# Metabolites identified in herbarium specimens of Solanum cladotrichum

Dried specimens of Solanum cladotrichum from a university herbarium were extracted and run by liquid chromatography–tandem mass spectrometry. Identifications rest on spectral library matching. Pressing, drying and storage can alter the chemical profile relative to fresh plant tissue.

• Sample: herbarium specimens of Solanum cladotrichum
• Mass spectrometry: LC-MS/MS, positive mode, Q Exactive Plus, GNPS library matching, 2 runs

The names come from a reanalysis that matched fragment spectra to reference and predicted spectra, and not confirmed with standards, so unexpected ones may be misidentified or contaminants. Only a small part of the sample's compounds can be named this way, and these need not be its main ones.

name	runs_found_in
Feruloylputrescine	2/2
Loliolide	2/2
Azelaic acid	1/2
Caffeoylputrescine	1/2
N-(4-acetamidobutyl)-3-(4-hydroxy-3-methoxyphenyl)prop-2-enamide	1/2
Sinapic acid	1/2
Syringic acid	1/2
Tetrahydroharman-3-carboxylic acid	1/2

Several hydroxycinnamic acid amides are present, namely feruloylputrescine, caffeoylputrescine and an acetamidobutyl feruloyl amide, together with the phenolic acids sinapic and syringic acid. These are lignin-related phenylpropanoid products common in nightshades. Azelaic acid can arise from oxidation of fatty acids, which may be favoured in aged dried material.